**Acr (Acrosin) in Mus musculus [P23578]**

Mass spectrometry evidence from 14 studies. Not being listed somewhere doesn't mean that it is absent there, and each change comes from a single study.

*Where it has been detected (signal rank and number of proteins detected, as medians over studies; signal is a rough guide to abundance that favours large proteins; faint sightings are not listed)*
sperm  rank 87 of 4200 (3 studies, 32 to 260)
round spermatids  rank 880 of 6100 (2 studies, 780 to 990)
testis  rank 1300 of 4800 (6 studies, 470 to 1800)
epididymal white adipose tissue  rank 2700 of 4400 (1 study)

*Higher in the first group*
sorted male germ cells from mouse testis; round spermatids vs late diplotene spermatocytes: 4x (n=3)
sorted male germ cells from mouse testis; early pachytene vs zygotene spermatocytes: 8.5x (n=3)

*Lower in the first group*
sperm from the cauda epididymis of 8-week-old male mice; Tmem232 knockout vs wild type: 2.7x (n=3)
testes of adult mice; Mov10l1 conditional knockout vs littermate control: 4.8x (n=5)
testis of six-week-old male C57 mice; NHWD870 (4 mg/kg, 3 weeks) vs untreated: 1.6x (n=3)